## wu:fb63a08, MAM and LDL-receptor class A domain-containing protein 1 isoform X1 in Danio rerio

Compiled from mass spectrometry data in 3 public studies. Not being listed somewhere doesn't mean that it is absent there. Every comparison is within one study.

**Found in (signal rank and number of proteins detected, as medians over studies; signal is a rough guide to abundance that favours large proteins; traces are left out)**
- gastrointestinal tract | no. 73 of 1700 (1 study)
- liver | no. 450 of 700 (1 study)
- sperm | no. 3000 of 4700 (1 study)